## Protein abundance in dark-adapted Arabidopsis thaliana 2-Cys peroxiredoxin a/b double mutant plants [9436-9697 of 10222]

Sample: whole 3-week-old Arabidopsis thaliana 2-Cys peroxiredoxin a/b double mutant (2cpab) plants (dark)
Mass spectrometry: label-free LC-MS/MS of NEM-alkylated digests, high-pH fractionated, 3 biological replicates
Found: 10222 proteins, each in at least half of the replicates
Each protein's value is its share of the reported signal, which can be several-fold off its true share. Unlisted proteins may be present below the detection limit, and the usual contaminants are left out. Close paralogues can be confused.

9436. PUP18 Probable purine permease 18: 1.6 ppm
9437. At1g14270 CAAX amino terminal protease family protein: 1.6 ppm
9438. LSH3 Protein LIGHT-DEPENDENT SHORT HYPOCOTYLS 3: 1.6 ppm
9439. AAPT1 Choline/ethanolaminephosphotransferase 1: 1.6 ppm, seen in 2 of 3
9440. CAMTA4 Calmodulin-binding transcription activator 4: 1.6 ppm
9441. MPK13 Mitogen-activated protein kinase 13: 1.6 ppm
9442. FAO4B Long-chain-alcohol oxidase FAO4B: 1.6 ppm, seen in 2 of 3
9443. At4g22830 YCF49-like protein: 1.6 ppm, seen in 2 of 3
9444. At2g43180 Phosphoenolpyruvate carboxylase family protein: 1.6 ppm
9445. G6PD3 Glucose-6-phosphate 1-dehydrogenase 3, chloroplastic: 1.6 ppm
9446. At5g35380 Kinase with adenine nucleotide alpha hydrolases-like domain-containing protein: 1.6 ppm
9447. LECRK-VII1 Concanavalin A-like lectin protein kinase family protein: 1.6 ppm
9448. NGA3 AP2/B3-like transcriptional factor family protein: 1.6 ppm
9449. FLA17 Fasciclin-like arabinogalactan protein 17: 1.6 ppm, seen in 2 of 3
9450. UGT73B4 Glycosyltransferase: 1.6 ppm
9451. NAS3 Nicotianamine synthase 3: 1.6 ppm
9452. TPR3 Topless-related protein 3: 1.6 ppm
9453. HVA22H HVA22-like protein h: 1.6 ppm, seen in 2 of 3
9454. ARP DNA-(apurinic or apyrimidinic site) endonuclease: 1.6 ppm
9455. At2g27360 GDSL esterase/lipase At2g27360: 1.6 ppm, seen in 2 of 3
9456. MYH9.17 Sorbin/SH3 domain protein: 1.6 ppm, seen in 2 of 3
9457. POLD2 DNA polymerase delta small subunit: 1.6 ppm
9458. AT2G39410 Alpha/beta-Hydrolases superfamily protein: 1.6 ppm
9459. EML2 Protein EMSY-LIKE 2: 1.5 ppm, seen in 2 of 3
9460. At2g37880 Protein MIZU-KUSSEI 1-like: 1.5 ppm, seen in 2 of 3
9461. At4g39756 Putative F-box/kelch-repeat protein At4g39756: 1.5 ppm
9462. AT2G28540 RNA binding (RRM/RBD/RNP motifs) family protein: 1.5 ppm
9463. SCPL13 Serine carboxypeptidase-like 13: 1.5 ppm
9464. At1g61900 SPARK domain-containing protein: 1.5 ppm
9465. MPA22.7 NAD(P)-binding Rossmann-fold superfamily protein: 1.5 ppm
9466. At5g66560 BTB/POZ domain-containing protein At5g66560: 1.5 ppm, seen in 2 of 3
9467. ZW18 F19C14.4 protein: 1.5 ppm
9468. PPK4 Protein kinase family protein: 1.5 ppm, seen in 2 of 3
9469. T18N14.110 Pulmonary surfactant-associated protein B: 1.5 ppm
9470. LPCAT1 Lysophospholipid acyltransferase 1: 1.5 ppm, seen in 2 of 3
9471. MRH10.19 Basic leucine zipper transcription factor: 1.5 ppm
9472. At3g50560 AT3g50560/T20E23_160: 1.5 ppm
9473. BPC2 Protein BASIC PENTACYSTEINE2: 1.5 ppm, seen in 2 of 3
9474. RABG2 Ras-related protein RABG2: 1.5 ppm
9475. NET1C Protein NETWORKED 1C: 1.5 ppm, seen in 2 of 3
9476. 5PTASE11 Inositol polyphosphate 5-phosphatase 11: 1.5 ppm
9477. At1g52870 At1g52870/F14G24_14: 1.5 ppm
9478. ALKBH9C Oxidoreductase, 2OG-Fe(II) oxygenase family protein: 1.5 ppm
9479. ABCG38 ABC transporter G family member 38: 1.5 ppm
9480. MYOB3 Myosin-binding protein 3: 1.5 ppm, seen in 2 of 3
9481. XDH2 Xanthine dehydrogenase 2: 1.5 ppm
9482. UGT74E1 UDP-glycosyltransferase 74E1: 1.5 ppm
9483. At1g15290 Tetratricopeptide repeat (TPR)-like superfamily protein: 1.5 ppm
9484. UBP9 Ubiquitin carboxyl-terminal hydrolase 9: 1.5 ppm, seen in 2 of 3
9485. AAP1 Amino acid permease 1: 1.5 ppm, seen in 2 of 3
9486. At3g06530 Uncharacterized protein At3g06530: 1.5 ppm
9487. ARP6 Actin-related protein 6: 1.5 ppm
9488. AT3G19895 RING/U-box superfamily protein: 1.5 ppm
9489. MDC12.26 Radical S-adenosyl methionine domain-containing protein 1, mitochondrial: 1.5 ppm, seen in 2 of 3
9490. MHJ24.13 At5g64156: 1.5 ppm
9491. TMN4 Transmembrane 9 superfamily member 4: 1.5 ppm
9492. LAC11 Laccase-11: 1.5 ppm
9493. CBP60C Calmodulin-binding protein 60 C: 1.5 ppm
9494. RH25 DEAD-box ATP-dependent RNA helicase 25: 1.5 ppm
9495. At2g43320 At2g43320/T1O24.6: 1.5 ppm
9496. At3g09480 Histone H2B.5: 1.5 ppm, seen in 2 of 3
9497. At1g52770 At1g52770: 1.5 ppm
9498. At1g65850 ADP-ribosyl cyclase/cyclic ADP-ribose hydrolase: 1.5 ppm
9499. At4g16535 Leukocyte receptor cluster-like protein: 1.5 ppm
9500. BET9 Bromodomain and extraterminal domain protein 9: 1.5 ppm, seen in 2 of 3
9501. PSD1 Phosphatidylserine decarboxylase proenzyme 1, mitochondrial: 1.5 ppm
9502. At4g12070 Uncharacterized protein At4g12070/F16J13_140: 1.5 ppm
9503. SVP MADS-box protein SVP: 1.5 ppm, seen in 2 of 3
9504. PSA2 Protein PHOTOSYSTEM I ASSEMBLY 2, chloroplastic: 1.5 ppm, seen in 2 of 3
9505. ABCC8 ABC-type xenobiotic transporter: 1.5 ppm
9506. TAF1 Transcription initiation factor TFIID subunit 1: 1.5 ppm
9507. MBL20.10 LETM1-like protein: 1.5 ppm
9508. RABH1D Ras-related protein RABH1d: 1.5 ppm
9509. T17J13.170 Endonuclease or glycosyl hydrolase: 1.5 ppm, seen in 2 of 3
9510. AMP1 Probable glutamate carboxypeptidase AMP1: 1.5 ppm
9511. F8M21_280 rRNA methylase-like protein: 1.5 ppm, seen in 2 of 3
9512. At3g51090 Coiled-coil 90B-like protein (DUF1640): 1.5 ppm, seen in 2 of 3
9513. TED6 Protein TRACHEARY ELEMENT DIFFERENTIATION-RELATED 6: 1.5 ppm, seen in 2 of 3
9514. MHF15.4 Polyketide cyclase/dehydrase/lipid transport superfamily protein: 1.5 ppm
9515. At1g15370/F9L1_32 Coatomer subunit zeta: 1.5 ppm
9516. BGLU22 Beta-glucosidase 22: 1.5 ppm, seen in 2 of 3
9517. MPK11 Mitogen-activated protein kinase: 1.4 ppm
9518. DAN1 Alba DNA/RNA-binding protein: 1.4 ppm, seen in 2 of 3
9519. STY17 Serine/threonine-protein kinase STY17: 1.4 ppm
9520. BGLU21 Beta-glucosidase 21: 1.4 ppm
9521. YSL6 Probable metal-nicotianamine transporter YSL6: 1.4 ppm, seen in 2 of 3
9522. At1g56460 HIT zinc finger and PAPA-1-like domain-containing protein: 1.4 ppm, seen in 2 of 3
9523. FUT1 Galactoside 2-alpha-L-fucosyltransferase: 1.4 ppm
9524. At1g03520 Core-2/I-branching beta-1,6-N-acetylglucosaminyltransferase family protein: 1.4 ppm
9525. scpl3 Serine carboxypeptidase-like 3: 1.4 ppm, seen in 2 of 3
9526. At1g48230 Nodulin MtN21 /EamA-like transporter family protein: 1.4 ppm, seen in 2 of 3
9527. OTP86 Tetratricopeptide repeat (TPR)-like superfamily protein: 1.4 ppm
9528. ABCC12 ABC-type xenobiotic transporter: 1.4 ppm
9529. KIN7E Kinesin-like protein KIN-7E: 1.4 ppm
9530. ATR3 NADPH-dependent diflavin oxidoreductase 1: 1.4 ppm
9531. DNAJ At2g20560/T13C7.15: 1.4 ppm
9532. PWWP3 Tudor/PWWP/MBT superfamily protein: 1.4 ppm, seen in 2 of 3
9533. DTX35 Protein DETOXIFICATION: 1.4 ppm
9534. MGH3 Histone H3-like 2: 1.4 ppm
9535. At1g28150 UPF0426 protein At1g28150, chloroplastic: 1.4 ppm
9536. ARO3 Armadillo repeat only 3: 1.4 ppm
9537. At1g56120 Leucine-rich repeat transmembrane protein kinase: 1.4 ppm, seen in 2 of 3
9538. SAL2 3'(2'),5'-bisphosphate nucleotidase: 1.4 ppm
9539. At5g38020 S-adenosyl-L-methionine-dependent methyltransferases superfamily protein: 1.4 ppm
9540. At1g14210 Ribonuclease T2 family protein: 1.4 ppm, seen in 2 of 3
9541. ATG16 Autophagy-related protein 16: 1.4 ppm
9542. At4g01990 Pentatricopeptide repeat-containing protein At4g01990, mitochondrial: 1.4 ppm
9543. F8J2_70 RAB6-interacting golgin: 1.4 ppm, seen in 2 of 3
9544. At4g30820 Cyclin-dependent kinase-activating kinase assembly factor-related / CDK-activating kinase assembly factor-like protein: 1.4 ppm, seen in 2 of 3
9545. At3g27610 Nucleotidylyl transferase superfamily protein: 1.4 ppm
9546. ATG18A Transducin/WD40 repeat-like superfamily protein: 1.4 ppm
9547. At1g54820 Protein kinase superfamily protein: 1.4 ppm
9548. At3g06620 PAS domain-containing protein tyrosine kinase family protein: 1.4 ppm, seen in 2 of 3
9549. MAK10 MAK10 homologue: 1.4 ppm
9550. At1g78810 C2H2-type domain-containing protein: 1.4 ppm
9551. At5g19300 At5g19300: 1.4 ppm
9552. At5g34930 Arogenate dehydrogenase: 1.4 ppm, seen in 2 of 3
9553. CYS5 Cysteine proteinase inhibitor 5: 1.4 ppm, seen in 2 of 3
9554. MCA2 PLAC8 family protein: 1.4 ppm
9555. At2g02880/T17M13.5 Mucin-like protein: 1.4 ppm, seen in 2 of 3
9556. ADS2 Delta-9 acyl-lipid desaturase 2: 1.4 ppm, seen in 2 of 3
9557. DL3547C AT4G15010 protein: 1.4 ppm, seen in 2 of 3
9558. HOS15 WD40 repeat-containing protein HOS15: 1.4 ppm
9559. At1g30720 Berberine bridge enzyme-like 10: 1.4 ppm
9560. ATXYN2 Glycosyl hydrolase family 10 protein / carbohydrate-binding domain-containing protein: 1.4 ppm, seen in 2 of 3
9561. BIK1 Serine/threonine-protein kinase BIK1: 1.4 ppm, seen in 2 of 3
9562. PCMP-H51 Pentatricopeptide repeat-containing protein At1g59720, chloroplastic/mitochondrial: 1.4 ppm, seen in 2 of 3
9563. At1g30890 Integral membrane HRF1 family protein: 1.4 ppm
9564. BCHA2 Beige/BEACH and WD40 domain-containing protein: 1.4 ppm, seen in 2 of 3
9565. PRA1B6 PRA1 family protein B6: 1.4 ppm
9566. At1g08125 S-adenosyl-L-methionine-dependent methyltransferases superfamily protein: 1.4 ppm
9567. FBX14 F-box protein FBX14: 1.4 ppm
9568. T26J12.3 At1g23205: 1.4 ppm
9569. RVE2 Protein REVEILLE 2: 1.4 ppm
9570. MUG7 F10A16.15 protein: 1.3 ppm
9571. PCMP-E53 Pentatricopeptide repeat-containing protein At4g25270, chloroplastic: 1.3 ppm
9572. At1g72500 Inter alpha-trypsin inhibitor, heavy chain-like protein: 1.3 ppm
9573. QQT1 GPN-loop GTPase QQT1: 1.3 ppm
9574. OBE1 Protein OBERON: 1.3 ppm
9575. At2g04740 BTB/POZ domain-containing protein At2g04740: 1.3 ppm
9576. EMB2279 Pentatricopeptide (PPR) repeat-containing protein: 1.3 ppm
9577. At4g17486 DeSI-like protein At4g17486: 1.3 ppm, seen in 2 of 3
9578. PCMP-A6 Pentatricopeptide repeat-containing protein At3g26630, chloroplastic: 1.3 ppm
9579. At5g28300 Trihelix transcription factor GTL2: 1.3 ppm, seen in 2 of 3
9580. At4g12600 Ribonucloprotein: 1.3 ppm, seen in 2 of 3
9581. NDA2 Internal alternative NAD(P)H-ubiquinone oxidoreductase A2, mitochondrial: 1.3 ppm
9582. BAD1 Ankyrin repeat-containing protein BDA1: 1.3 ppm
9583. PXC2 Leucine-rich repeat receptor-like protein kinase PXC2: 1.3 ppm, seen in 2 of 3
9584. At5g16950 AT5g16950/F2K13_100: 1.3 ppm
9585. At4g19390 AT4g19390/T5K18_170: 1.3 ppm
9586. CRK18 Cysteine-rich RLK (RECEPTOR-like protein kinase) 18: 1.3 ppm, seen in 2 of 3
9587. SPHK1 Sphingosine kinase 1: 1.3 ppm
9588. SBH1 Sphinganine C4-monooxygenase 1: 1.3 ppm, seen in 2 of 3
9589. AHL3 AT-hook motif nuclear-localized protein 3: 1.3 ppm, seen in 2 of 3
9590. At1g65190 Protein kinase superfamily protein: 1.3 ppm
9591. RID3 Protein ROOT INITIATION DEFECTIVE 3: 1.3 ppm
9592. NAT12 Nucleobase-ascorbate transporter 12: 1.3 ppm
9593. AT5G19960 Glycine-rich RNA-binding protein, putative: 1.3 ppm
9594. MQN23.19 Leucine-rich repeat protein kinase family protein: 1.3 ppm
9595. At1g10910 Pentatricopeptide repeat-containing protein At1g10910, chloroplastic: 1.3 ppm
9596. At4g29750 CRS1 / YhbY (CRM) domain-containing protein: 1.3 ppm, seen in 2 of 3
9597. At2g21590 Probable glucose-1-phosphate adenylyltransferase large subunit, chloroplastic: 1.3 ppm
9598. SQE6 Squalene monooxygenase: 1.3 ppm
9599. DER2.1 Derlin-2.1: 1.3 ppm
9600. RHF1A E3 ubiquitin-protein ligase RHF1A: 1.3 ppm, seen in 2 of 3
9601. UXT3 UDP-xylose transporter 3: 1.3 ppm
9602. At1g66510 AAR2 protein family: 1.3 ppm
9603. CDC48C Cell division cycle 48C: 1.3 ppm
9604. At2g05260 Alpha/beta-Hydrolases superfamily protein: 1.3 ppm
9605. MPC3 Mitochondrial pyruvate carrier 3: 1.3 ppm, seen in 2 of 3
9606. BXL3 Beta-D-xylosidase 3: 1.3 ppm
9607. GDPD6 glycerophosphodiester phosphodiesterase: 1.3 ppm
9608. At1g72640 NAD(P)-binding Rossmann-fold superfamily protein: 1.3 ppm
9609. F9D12.8 F9D12.8 protein: 1.3 ppm, seen in 2 of 3
9610. At2g20410 Expressed protein: 1.3 ppm
9611. At2g26470 Embryonic stem cell-specific 5-hydroxymethylcytosine-binding protein: 1.3 ppm
9612. TIM23-1 Translocase of inner mitochondrial membrane 23: 1.3 ppm
9613. PIP2-5 Probable aquaporin PIP2-5: 1.3 ppm
9614. SUS2 Sucrose synthase: 1.3 ppm, seen in 2 of 3
9615. At3g51120 Zinc finger CCCH domain-containing protein 44: 1.3 ppm
9616. At4g02630 Protein kinase superfamily protein: 1.3 ppm
9617. GGP5 Gamma-glutamyl peptidase 5: 1.2 ppm
9618. DWA2 WD repeat-containing protein DWA2: 1.2 ppm, seen in 2 of 3
9619. At1g35710 Probable leucine-rich repeat receptor-like protein kinase At1g35710: 1.2 ppm, seen in 2 of 3
9620. PCMP-H81 Pentatricopeptide repeat-containing protein At3g57430, chloroplastic: 1.2 ppm, seen in 2 of 3
9621. DIT2-2 Dicarboxylate transporter 2.2, chloroplastic: 1.2 ppm, seen in 2 of 3
9622. At5g65687 Probable sphingolipid transporter spinster homolog 1: 1.2 ppm
9623. NAGS2 Probable amino-acid acetyltransferase NAGS2, chloroplastic: 1.2 ppm
9624. MED19A Mediator of RNA polymerase II transcription subunit 19a: 1.2 ppm, seen in 2 of 3
9625. At1g18180 3-oxo-5-alpha-steroid 4-dehydrogenase (DUF1295): 1.2 ppm, seen in 2 of 3
9626. M4I22.200 AT4g27390/M4I22_200: 1.2 ppm
9627. F13M23.290 Acid phosphatase-like protein: 1.2 ppm, seen in 2 of 3
9628. T15B3_160 Thylakoid lumenal P17.1 protein: 1.2 ppm
9629. TPPA Trehalose-phosphate phosphatase A: 1.2 ppm
9630. XPT Xylulose 5-phosphate/phosphate translocator, chloroplastic: 1.2 ppm
9631. ADP-ribosylation ADP-ribosylation factor: 1.2 ppm
9632. RAP27 Related to AP2.7: 1.2 ppm
9633. AT1G60230 Radical SAM superfamily protein: 1.2 ppm
9634. CYP77B1 Cytochrome P450 like protein: 1.2 ppm, seen in 2 of 3
9635. MED33B Mediator of RNA polymerase II transcription subunit 33B: 1.2 ppm
9636. AK3 Aspartokinase 3, chloroplastic: 1.2 ppm
9637. KCS15 very-long-chain 3-oxoacyl-CoA synthase: 1.2 ppm
9638. VPS34 Phosphatidylinositol 3-kinase VPS34: 1.2 ppm
9639. ARI5 RBR-type E3 ubiquitin transferase: 1.2 ppm, seen in 2 of 3
9640. At2g40270 Protein kinase family protein: 1.2 ppm, seen in 2 of 3
9641. MIK19.5 Dentin sialophosphoprotein-like: 1.2 ppm
9642. MBAC1 Mitochondrial substrate carrier family protein: 1.2 ppm, seen in 2 of 3
9643. At5g16030 Mental retardation GTPase activating protein: 1.2 ppm
9644. NOP2B S-adenosyl-L-methionine-dependent methyltransferases superfamily protein: 1.2 ppm
9645. ASK7 Shaggy-related protein kinase eta: 1.2 ppm
9646. PME31 Pectinesterase 31: 1.2 ppm
9647. At4g19380 Long-chain-alcohol oxidase: 1.2 ppm, seen in 2 of 3
9648. PRP40B Pre-mRNA-processing protein 40B: 1.2 ppm, seen in 2 of 3
9649. At3g29010 Biotin/lipoate A/B protein ligase family: 1.2 ppm
9650. LSM1A Sm-like protein LSM1A: 1.2 ppm, seen in 2 of 3
9651. AT3G61770 Acid phosphatase/vanadium-dependent haloperoxidase-related protein: 1.2 ppm
9652. SD1-29 S-domain-1 29: 1.2 ppm
9653. At2g33720 B3 domain-containing protein At2g33720: 1.2 ppm
9654. At4g24590 RING finger protein: 1.2 ppm
9655. PERK3 Proline-rich receptor-like protein kinase PERK3: 1.2 ppm, seen in 2 of 3
9656. SCY2 Preprotein translocase subunit SCY2, chloroplastic: 1.2 ppm
9657. At4g08460 AT4G08460 protein: 1.2 ppm, seen in 2 of 3
9658. ATN1 AT3g27560/MMJ24_11: 1.2 ppm
9659. GXM1 Glucuronoxylan 4-O-methyltransferase 1: 1.2 ppm
9660. EDA36 Serine hydroxymethyltransferase: 1.2 ppm
9661. At3g19630 Radical SAM superfamily protein: 1.2 ppm, seen in 2 of 3
9662. CYP71B36 Cytochrome P450 71B36: 1.2 ppm
9663. UBC9 Ubiquitin conjugating enzyme 9: 1.2 ppm, seen in 2 of 3
9664. ATHB-6 Homeobox-leucine zipper protein ATHB-6: 1.2 ppm, seen in 2 of 3
9665. ABCB20 ABC transporter B family member 20: 1.2 ppm, seen in 2 of 3
9666. At4g36180 Probable LRR receptor-like serine/threonine-protein kinase At4g36180: 1.2 ppm, seen in 2 of 3
9667. PAT19 Probable protein S-acyltransferase 19: 1.2 ppm, seen in 2 of 3
9668. PI4KG5 Phosphatidylinositol 4-kinase gamma 5: 1.2 ppm
9669. At4g25580 CAP160 protein: 1.2 ppm
9670. SAB HYPERSENSITIVE TO PI STARVATION 4: 1.1 ppm, seen in 2 of 3
9671. DRP1D Phragmoplastin DRP1D: 1.1 ppm, seen in 2 of 3
9672. SIRK Senescence-induced receptor-like serine/threonine-protein kinase: 1.1 ppm, seen in 2 of 3
9673. At3g24100 Uncharacterized protein AT3g24100: 1.1 ppm, seen in 2 of 3
9674. AP1M1 AP-1 complex subunit mu-1: 1.1 ppm, seen in 2 of 3
9675. ATCRT1 RING-type E3 ubiquitin transferase: 1.1 ppm, seen in 2 of 3
9676. CP3 2-oxoglutarate (2OG) and Fe(II)-dependent oxygenase superfamily protein: 1.1 ppm
9677. ABF2 Abscisic acid responsive elements-binding factor 2: 1.1 ppm, seen in 2 of 3
9678. CRK13 Cysteine-rich RLK (RECEPTOR-like protein kinase) 13: 1.1 ppm
9679. IPGAL2 INCREASED PETAL GROWTH ANISOTROPY 1-like protein 2: 1.1 ppm
9680. At1g45160 Protein kinase superfamily protein: 1.1 ppm, seen in 2 of 3
9681. At5g02860 Pentatricopeptide repeat-containing protein At5g02860: 1.1 ppm
9682. COV1 Protein CONTINUOUS VASCULAR RING 1: 1.1 ppm
9683. PYL5 Abscisic acid receptor PYL5: 1.1 ppm
9684. At3g19680 Uncharacterized protein At3g19680: 1.1 ppm
9685. MHF15.13 ARM repeat superfamily protein: 1.1 ppm
9686. At4g19530 Probable disease resistance protein At4g19530: 1.1 ppm
9687. HAT3.1 Homeobox protein HAT3.1: 1.1 ppm
9688. AAE14 2-succinylbenzoate--CoA ligase, chloroplastic/peroxisomal: 1.1 ppm
9689. RABC2A Ras-related protein RABC2a: 1.1 ppm
9690. ECT11 Evolutionarily conserved C-terminal region 11: 1.1 ppm
9691. GTS1 WD repeat-containing protein GTS1: 1.1 ppm
9692. SDN1 Small RNA degrading nuclease 1: 1.1 ppm
9693. At5g41330 BTB/POZ domain-containing protein At5g41330: 1.1 ppm
9694. At3g21465 Adenylyl cyclase: 1.1 ppm
9695. M3KDELTA7 Protein kinase superfamily protein: 1.1 ppm
9696. RALFL33 Protein RALF-like 33: 1.1 ppm, seen in 2 of 3
9697. At2g29800 Putative F-box/kelch-repeat protein At2g29800: 1.1 ppm